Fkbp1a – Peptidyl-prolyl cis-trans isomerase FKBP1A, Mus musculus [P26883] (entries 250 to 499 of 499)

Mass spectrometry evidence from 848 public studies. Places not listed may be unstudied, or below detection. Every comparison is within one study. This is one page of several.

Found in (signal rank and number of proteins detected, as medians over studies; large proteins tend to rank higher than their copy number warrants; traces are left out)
tail tendon	#840 of 2300 (1 study)
peritoneal mast cells	#1200 of 4700 (1 study)
femur	#1100 of 3700 (2 studies, 420 to 1700)
colon crypt stem cells	#700 of 1600 (1 study)
alveolar macrophages	#1100 of 4000 (1 study)
primary hepatocytes	#1300 of 4900 (2 studies, 390 to 2100)
pulmonary artery smooth muscle cells	#860 of 2200 (1 study)
lens fiber cells	#890 of 2400 (1 study)
colon absorptive progenitor cells	#750 of 1600 (1 study)
muscle	#870 of 2200 (2 studies, 530 to 1200)
activated B cells	#1700 of 7800 (2 studies, 1200 to 2100)
T-cell blasts	#1200 of 4100 (1 study)
MIN6 cells	#1400 of 5600 (2 studies, 930 to 1900)
proximal colon	#1500 of 5900 (1 study)
metaphase II oocytes	#800 of 1600 (1 study)
lymph node T cells	#1700 of 7000 (1 study)
spinal cord stem cell cultures	#1400 of 4900 (1 study)
pelvis	#1600 of 6100 (1 study)
mIMCD-3 cells	#1400 of 5100 (2 studies, 1300 to 1600)
distal colon	#1600 of 6000 (1 study)
intestinal organoids	#1400 of 4600 (3 studies, 830 to 1600)
ascites	#800 of 1500 (2 studies, 620 to 980)
Y1 cells	#1200 of 3400 (1 study)
hippocampal slice culture	#880 of 1800 (1 study)
cortical thymic epithelial cells	#1100 of 2900 (1 study)
cardiomyocytes	#910 of 1800 (3 studies, 600 to 1100)
muscle satellite cells	#1100 of 2700 (1 study)
cortical neurons (Mus musculus with West Nile virus)	#1500 of 4800 (1 study)
activated CD4+ T cells	#1500 of 4600 (2 studies)
preosteoclasts	#1700 of 5600 (1 study)
forearm bone	#1800 of 6400 (1 study)
EpH4 cells	#980 of 1800 (1 study)
reprogrammed hepatocytes	#1500 of 3800 (1 study)
calvaria	#1600 of 4600 (1 study)
activated splenocytes	#1700 of 5000 (1 study)
lymph node fibroblastic reticular cells	#1200 of 2800 (1 study)
CT26 cells	#1100 of 2100 (1 study)
B cells	#1900 of 6000 (3 studies, 880 to 5000)
hepatocytes	#1700 of 5300 (4 studies, 570 to 4700)
muscle-tendon junction	#1400 of 3400 (1 study)
RAW264.7 cells (Mus musculus with Streptococcus suis)	#1300 of 2800 (1 study)
lens	#1400 of 3100 (2 studies, 1100 to 1600)
Pfa1 embryonic fibroblasts	#1300 of 2800 (1 study)
preMegE bone marrow progenitors	#1700 of 4200 (1 study)
glomeruli	#2500 of 9700 (1 study)
monocytic MDSCs	#1100 of 1900 (1 study)
fibroblasts	#2100 of 6400 (2 studies, 1500 to 2600)
cultured hippocampal neurons	#1700 of 4400 (1 study)
synovial fluid	#1200 of 2000 (1 study)
colon epithelial cells	#1900 of 4700 (3 studies, 690 to 5000)
astrocytes	#2300 of 6800 (2 studies, 520 to 4200)
thalamus	#2000 of 5200 (2 studies, 170 to 3900)
alveolar type 2 cells	#1800 of 3700 (1 study)
Th17 cells	#2000 of 4600 (2 studies, 270 to 3700)
medial prefrontal cortex	#1400 of 2400 (1 study)
spinal cord neural stem cells	#2200 of 5400 (1 study)
B16 cells	#2300 of 5600 (1 study)
LLC cells	#2300 of 5500 (1 study)
pancreatic epithelial cells	#2300 of 5400 (1 study)
spinal cord macrophages	#3100 of 8400 (1 study)
forebrain	#2300 of 4700 (2 studies, 140 to 4500)
neural retina	#2800 of 6200 (2 studies, 1600 to 3900)
bone marrow neutrophils	#2400 of 4000 (3 studies, 1400 to 2800)
cortical astrocytes	#2400 of 3900 (2 studies, 510 to 4200)
CLU177 cells	#2600 of 4100 (1 study)
MH22a cells	#3400 of 6300 (1 study)
lung neutrophils	#2700 of 4000 (2 studies, 2600 to 2900)
ML-1 cells	#3900 of 7100 (1 study)
NSC-34 cells	#3900 of 6300 (1 study)
lung fibroblasts	#4500 of 7100 (1 study)

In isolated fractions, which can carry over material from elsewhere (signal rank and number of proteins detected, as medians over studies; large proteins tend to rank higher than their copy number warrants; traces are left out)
mesothelial cells, cytosol	#59 of 4200 (1 study)
hippocampus, cytosol	#82 of 7800 (1 study)
cerebral cortex, cytosol	#96 of 8200 (1 study)
cortical neuron soma, soma	#86 of 5800 (1 study)
stem cells, chromatin	#80 of 4300 (1 study)
gonadal white adipocytes, culture medium	#110 of 6900 (1 study)
cortical neuron neurites, neurites	#93 of 4500 (1 study)
hippocampus, soluble fraction	#65 of 1500 (1 study)
fibroblasts, culture medium	#84 of 1900 (2 studies, 56 to 110)
small intestinal epithelial cells, cytosol	#150 of 4900 (1 study)
brain, peptide fraction (molecular weight cut-off filtrate)	#55 of 630 (1 study)
MC38 cells, culture medium	#99 of 1800 (1 study)
bone marrow neutrophils, neutrophil extracellular traps (Mus musculus with SFTS virus)	#190 of 4200 (1 study)
C2C12 cells, cytoplasm	#250 of 6900 (1 study)
cerebral cortex, synaptosomes	#280 of 8100 (1 study)
E0771 LM2 cells, plasma membrane	#190 of 3300 (1 study)
skeletal muscle, soluble fraction	#180 of 3100 (1 study)
skeletal muscle, insoluble fraction	#150 of 1800 (1 study)
inferior colliculus, synaptosome-enriched P2 fraction	#260 of 4700 (1 study)
dental epithelium, nucleus	#170 of 2000 (1 study)
hepatic stellate cells, cytosol	#210 of 3100 (1 study)
RAW264.7 cells, exosomes	#110 of 790 (1 study)
frontal cortex, synaptosomes	#220 of 3000 (1 study)
sciatic nerve, myelin	#130 of 1000 (1 study)
bone marrow, cytoplasm	#360 of 7300 (1 study)
brain microvessels, microvascular fragments	#420 of 9100 (1 study)
embryonic fibroblasts, culture medium	#220 of 2200 (2 studies, 190 to 260)
hippocampus, P2 membrane fraction	#260 of 2900 (1 study)
Engelbreth-Holm-Swarm sarcoma, extracellular matrix	#200 of 1600 (1 study)
cortical cultures, culture medium (Mus musculus with Human alphaherpesvirus 1)	#260 of 2600 (1 study)
lung, nuclear extract	#440 of 7400 (1 study)
cytotoxic T cells, culture medium	#170 of 1000 (1 study)
brain, extracellular vesicles	#240 of 1700 (4 studies, 120 to 400)
brain, membranes	#290 of 2300 (2 studies, 160 to 420)
B16-F1 cells, extracellular vesicles	#230 of 1500 (1 study)
embryonic stem cells, chromatin	#430 of 4900 (2 studies, 330 to 530)
pancreatic cancer cell lines, culture medium	#160 of 650 (1 study)
hippocampus, synaptosomes	#400 of 4000 (4 studies, 260 to 990)
synaptosomes	#310 of 2300 (2 studies, 220 to 390)
astrocytes, culture medium	#380 of 3400 (1 study)
blood serum, VLDL	#200 of 960 (1 study)
mesothelial cells, membranes	#520 of 6000 (1 study)
bone marrow-derived macrophages, culture medium	#240 of 1200 (1 study)
cortical cultures, culture medium	#340 of 2500 (1 study)
9091 pancreatic cancer cells, culture medium	#370 of 2700 (1 study)
induced regulatory T cells, cell surface	#350 of 2400 (1 study)
brain endothelial cells, extracellular vesicles	#510 of 4900 (1 study)
cancer-associated fibroblasts, culture medium	#430 of 3400 (1 study)
iKras PDAC cells, OOPS organic phase	#380 of 2600 (1 study)
bone marrow-derived macrophages, phagosomes	#340 of 2100 (1 study)
brain, synaptoneurosomes	#490 of 4300 (1 study)
RAW264.7 cells, culture medium	#200 of 680 (1 study)
brain, RNA-bound proteins (XRNAX)	#200 of 670 (1 study)
B16-F10 cells, extracellular vesicles	#310 of 1500 (1 study)
cortical neurons, axons	#270 of 1100 (1 study)
Neuro-2a cells, soluble fraction	#280 of 1300 (1 study)
striatum, synaptic membranes	#440 of 2700 (2 studies, 150 to 720)
kidney, nuclear extract	#710 of 7200 (1 study)
B16-F1R2 cells, extracellular vesicles	#330 of 1500 (1 study)
8661 pancreatic cancer cells, culture medium	#450 of 2600 (1 study)
cerebellar neurons, axons	#300 of 1100 (1 study)
bone marrow neutrophils, neutrophil extracellular traps	#620 of 4600 (1 study)
pancreatic cancer cells, culture medium	#490 of 2800 (1 study)
small intestinal epithelial cells, membranes	#780 of 6400 (1 study)
hepatocytes, culture medium	#360 of 1400 (1 study)
skeletal muscle, cytosol	#380 of 1500 (1 study)
heart, mitochondria	#380 of 1500 (2 studies, 330 to 440)
embryonic fibroblasts, cytoplasm	#440 of 2000 (1 study)
heart, membranes	#700 of 4900 (1 study)
dermal microvascular endothelial cells, extracellular vesicles	#600 of 3300 (1 study)
bone marrow, membranes	#970 of 8500 (1 study)
embryonic stem cells, cytosol	#670 of 3300 (1 study)
GT1-7 cells, mitochondria	#690 of 3400 (1 study)
primary myoblasts, cytoplasm	#760 of 3800 (1 study)
GT1-7 cells, light organelle pellet	#730 of 3500 (1 study)
cerebral cortex, synaptoneurosomes	#590 of 2300 (1 study)
brain, synaptosomes	#540 of 1800 (1 study)
lung, soluble fraction	#560 of 1900 (1 study)
brain endothelial cells, culture medium	#580 of 2000 (1 study)
brain, mitochondria	#640 of 2500 (2 studies, 440 to 850)
liver, cytoplasm	#1100 of 6600 (1 study)
primary hepatocytes, culture medium	#750 of 2900 (1 study)
liver, membranes	#950 of 3500 (1 study)
early differentiated embryonic stem cells, chromatin	#1100 of 4200 (1 study)
embryonic fibroblasts, membranes	#1000 of 3700 (1 study)
striatum, synaptosomes	#2300 of 7800 (1 study)

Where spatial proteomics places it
cytosol	E14TG2a cells
cytoplasm	liver

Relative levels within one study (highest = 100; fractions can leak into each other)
glomerular endothelial cells 100, mesangial cells 27, podocytes 24
telencephalon 100, cerebellum 78, skeletal muscle 68, lung 60, down to liver 38
thymus 100, spleen 49, lung 29, kidney 11
late 2-cell embryo 100, MII oocytes 95, 4-cell embryo 89, 8-cell embryo 78, down to blastocyst 49
brain 100, kidney 28, liver 23
skeletal muscle 100, heart 55, brain 44, lung 32, down to bone marrow 3
sciatic nerve 100, dorsal spinal cord 64, dorsal root ganglion 51, paw skin 22
fractions of neural stem cells: cytosol 100, whole 31, nucleus 6
septum 100, hippocampus 91, striatum 86, olfactory bulb 74, down to cerebellum 48
fractions of 4T1 cells: motile vesicles 100, small extracellular vesicles 49, blebbisomes 33, large extracellular vesicles 21, down to 2800 g pellet 16

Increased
anti-IgM (40 h) vs naive [B cells purified from lymph nodes of adult C57BL/6 mice]: 1.9× (n=3)
anti-IgM + anti-CD40 (40 h) vs naive [B cells purified from lymph nodes of adult C57BL/6 mice]: 1.9× (n=3)
anti-IgM + anti-CD40 + IL-4 (40 h) vs naive [B cells purified from lymph nodes of adult C57BL/6 mice]: 1.7× (n=3)
anti-IgM + IL-4 (40 h) vs naive [B cells purified from lymph nodes of adult C57BL/6 mice]: 1.5× (n=3)
Compound 27 Elovl1 inhibitor (7 days) vs vehicle [membrane fraction of bone marrow cells from INR leukemic mice co-cultured with bone marrow endothelial cells]: 1.6× (n=3)
4 weeks vs 1 week of age [brain of C57BL/6J mice]: 1.6× (n=9)
18 months vs 3 months of age, A30P transgenic [cerebrospinal fluid of mice]: 4× (n=6)
ZNG1 mutant vs wild type, both with Beng50 [cultured mouse cells with mutant ZNG1 vs cultured mouse cells with wild-type ZNG1]: 1.7× (n=4)
48 h of epiblast-like cell induction vs untreated [mouse embryonic stem cells (E14TG2a) differentiated towards epiblast-like cells]: 1.5× (n=4)
72 h of epiblast-like cell induction vs untreated [mouse embryonic stem cells (E14TG2a) differentiated towards epiblast-like cells]: 1.6× (n=4)
serum/LIF steady state vs 2iL ground state [mouse E14Tg2a embryonic stem cells]: 1.9× (n=3)
epiblast-like stem cells (72 h) vs 2iL ground state [mouse E14Tg2a embryonic stem cells]: 2× (n=3)
2iL to serum/LIF for 7 days vs 2iL [mouse E14Tg2a embryonic stem cells]: 1.7× (n=3)
Bud23 knockout (Mck-Cre) vs Cre-negative littermate control [hearts of 26-day-old Bud23 fl/fl mice]: 1.8× (n=3)
high-fat diet-induced obesity vs chow-fed control [inguinal white adipose tissue of adult male C57BL/6J mice]: 1.8× (n=5)
unilateral ureteral obstruction vs sham operation [kidney of adult mice]: 1.7× (n=5)
advanced NASH (fibrotic) vs normal [liver of mice]: 1.7× (n=8)
hepatocyte-specific Atg7 knockout vs control [cytoplasmic fraction of livers from 3-month-old C57BL/6 mice]: 2.2×
hepatocyte Atg7 knockout with p62 S351A vs control [cytoplasmic fraction of livers from 3-month-old C57BL/6 mice]: 1.8×
obese-mouse adipocyte EVs (ultracentrifugation) vs vehicle [SILAC heavy-labelled mouse MIN6 insulinoma cells]: 2× (n=4)
8F mini-oocytes (day 21) vs in vivo fully grown oocytes [oocyte-like cells (mini-oocytes) induced in culture from mouse embryonic stem cells vs fully grown oocytes collected from ovaries of mice]: 2.3× (n=3)

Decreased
angiotensin II infusion vs saline [aorta segments of adult male Apoe-/- mice]: 1.6× (n=48)
angiotensin II infusion vs saline [aorta segments of adult male Ldlr-/- mice]: 1.8× (n=48)
blastocyst vs full-grown oocyte [blastocysts from C57BL/6J female x PWK/PhJ male mice, cultured in vitro from 8-cell embryos vs full-grown oocytes of C57BL/6J female mice]: 2.2× (n=2)
CD3/CD28 activation for 24 h vs non-stimulated, empty vector [primary CD4+ T cells from mice transduced with an empty vector]: 1.6× (n=4)
CD3/CD28 activation for 48 h vs non-stimulated, empty vector [primary CD4+ T cells from mice transduced with an empty vector]: 1.7× (n=4)
Beng50 vs untreated, wild-type cells [cultured mouse cells with wild-type ZNG1]: 1.7× (n=4)
CYLD-deficient vs wild-type, day 3 of reprogramming [mouse embryonic fibroblasts and early iPSC colonies during reprogramming with Yamanaka factors]: 2.7× (n=3)
CYLD-deficient vs wild-type, day 4 of reprogramming [mouse embryonic fibroblasts and early iPSC colonies during reprogramming with Yamanaka factors]: 4.2× (n=3)
RDEB vs wild type, 10 weeks old [forepaws of mice]: 2.1× (n=3)
day 4 neutrophils vs day 0 progenitors, control cells [neutrophils differentiated from mouse Hoxb8 cells for 4 days vs mouse Hoxb8 cell-derived progenitors, before differentiation]: 1.9× (n=3)
wild-type Citrobacter rodentium infection vs uninfected [intestinal epithelial cells isolated from the colon of mice]: 1.5× (n=2)
ischemia-reperfusion injury vs sham, both on methionine-deprived diet [kidney of male mice]: 1.8× (n=3)
p62 T352A knock-in vs p62 wild type, both with hepatocyte Atg7 knockout [cytoplasmic fraction of livers from 3-month-old C57BL/6 mice]: 1.8×
day 21 vs day 7 of osteogenic differentiation [matrix vesicles isolated from extracellular matrix of MC3T3-E1 mouse osteoblast cultures]: 1.3× (n=3)
osmotic stress (sucrose 450 mosm/L, 24 h) vs control medium, both mock transfected [mouse embryonic fibroblast (MEF) cells]: 1.7× (n=5)
osmotic stress (sucrose 450 mosm/L, 24 h) vs control medium, both Bpgm knockdown [mouse embryonic fibroblast (MEF) cells]: 1.9× (n=5)
tirapazamine-resistant subline (kept in 5 µM tirapazamine) vs parental line [mouse MH22a hepatoma cells]: 1.7× (n=3)
postnatal day 21 vs day 15 [oocytes isolated from mouse ovaries]: 1.5× (n=6)
Pkp2 conditional knockout vs control [right ventricle of mice]: 1.3× (n=5)
activated (CD11a-positive) vs control (CD11a-negative) CD4+ T cells, in wild-type mice [flow-sorted splenic CD4+ T cells from Plasmodium chabaudi-infected mice at day 6 of infection]: 1.7× (n=3)
activated (CD11a-positive) vs control (CD11a-negative) CD4+ T cells, in P2rx7 knockout mice [flow-sorted splenic CD4+ T cells from Plasmodium chabaudi-infected mice at day 6 of infection]: 1.9× (n=3)
R6/2 vs non-carrier, both with astrocyte-targeted ZFP [striatum of mice]: 1.5× (n=3)
glutamatergic neuron-specific Fbxo7 knockout vs wild type [synaptic membrane fraction from striatum of mice]: 1.7× (n=3)

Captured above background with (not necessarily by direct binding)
FZD4-BioID pull-down vs GFP-BioID pull-down [streptavidin pull-downs of V5-FZD4-BioID from mouse bEnd.3 brain endothelial cells vs streptavidin pull-downs of GFP-BioID from mouse bEnd.3 brain endothelial cells]: quantified only in FZD4 bait (n=2)
doxycycline-induced V2 complementation vs no doxycycline [BiCAP GFP-trap pull-downs of FAM134B1-Venus fragment complexes from C2C12 myotubes]: 5.8× (n=4)
wild-type Morc3-3xFLAG rescue pull-down vs untagged control pull-down [anti-FLAG pull-downs from crosslinked chromatin of mouse embryonic stem cells]: quantified only in Morc3 wt rescue (n=3)
HRP-coated E. coli phagosome labeling vs unlabeled E. coli control [phagosome lumen proximity-labeling pull-downs from immortalized mouse bone marrow-derived macrophages]: quantified only in HRP E. coli (n=3)
anti-ARGLU1 pull-down vs IgG, both dexamethasone-treated [RIME antibody pull-downs from mouse Neuro-2a cells]: quantified only in ARGLU1 dexamethasone (n=2)
TMEM192-3xHA anti-HA LysoIP vs untagged background, cells without human APOE [anti-HA lysosome immunoprecipitates from mouse Neuro-2a neuroblastoma cells]: 10× (n=3)
TMEM192-3xHA anti-HA LysoIP vs untagged background, cells expressing human APOE3 [anti-HA lysosome immunoprecipitates from mouse Neuro-2a neuroblastoma cells]: 12× (n=3)
TMEM192-3xHA anti-HA LysoIP vs untagged background, cells expressing human APOE4 [anti-HA lysosome immunoprecipitates from mouse Neuro-2a neuroblastoma cells]: 14× (n=3)

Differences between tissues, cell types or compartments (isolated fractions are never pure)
MoVes vs small EVs [extracellular vesicles from mouse 4T1 breast cancer cells]: 2.3× higher (n=3)
MoVes vs large EVs [extracellular vesicles from mouse 4T1 breast cancer cells]: 4.1× higher (n=3)
MDVs vs parental mitochondria, PINK1 wild-type [Mus musculus brain]: 3.4× higher (n=3)
brain capillary fraction vs whole brain lysate [Mus musculus]: 4.6× lower (n=4)
isolated brain endothelial cells vs full brain tissue [Mus musculus]: 4.9× lower (n=4)
GFP-positive interneurons vs GFP-negative cells, both from sham mice [Mus musculus]: 1.5× higher (n=6)
kidney vs brain [Mus musculus]: 3.6× lower (n=2)
kidney vs liver, ZT4 [Mus musculus nuclear extract]: 6.4× higher (n=3)
kidney vs liver, ZT7 [Mus musculus nuclear extract]: 4.1× higher (n=3)
left atrium vs left ventricle [heart tissue of mice]: 1.6× lower (n=3)
liver vs brain [Mus musculus]: 4.3× lower (n=2)
lung vs kidney [Mus musculus]: 2.3× higher (n=3)
lung vs liver, ZT7 [Mus musculus nuclear extract]: 8.9× higher (n=3)
mesangial cells vs endothelial cells [Mus musculus]: 2.9× lower (n=5)
nucleus vs whole cell input [mouse neural stem cells]: 4.8× lower (n=4)
nucleus vs cytosol [mouse neural stem cells]: 15× lower (n=4)
pDC vs cDC1 [Mus musculus]: 2× lower (n=4)
pDC vs cDC2 [Mus musculus]: 5.8× higher (n=4)
podocytes vs endothelial cells [Mus musculus]: 3.7× lower (n=5)
preCFU-E vs preMegE, both wild type [Mus musculus]: 4.3× lower (n=3)
right atrium vs right ventricle [heart tissue of mice]: 1.6× lower (n=3)
epithelial cell-enriched fraction vs whole jejunum tissue [Mus musculus]: 2.4× lower (n=9)
TIS vs parental cell lysate [Mus musculus T-cell blasts]: 1.6× higher (n=3)
exosomes vs parental cell lysate [Mus musculus T-cell blasts]: 1.7× higher (n=3)
CD8+ vs CD4+ T-cell blast lysate [Mus musculus T-cell blasts]: 1.5× lower (n=3)
tendon vs central muscle [soleus muscle of mice, dissected into parts]: 4.4× lower (n=4)
tendon vs muscle-tendon junction [soleus muscle of mice, dissected into parts]: 4.3× lower (n=4)
thymus vs spleen [Mus musculus]: 1.8× higher (n=3)

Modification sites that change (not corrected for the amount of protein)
S9 phosphorylation (P26883): Ybx1 shRNA knockdown vs non-targeting shRNA [mouse Ba/F3 pro-B cells expressing JAK2 V617F]: 1.9× lower (n=4)
T7 phosphorylation (P26883): chronic insulin vs untreated, both insulin-stimulated [mouse 3T3-L1 adipocytes differentiated in culture]: 2× higher (n=4)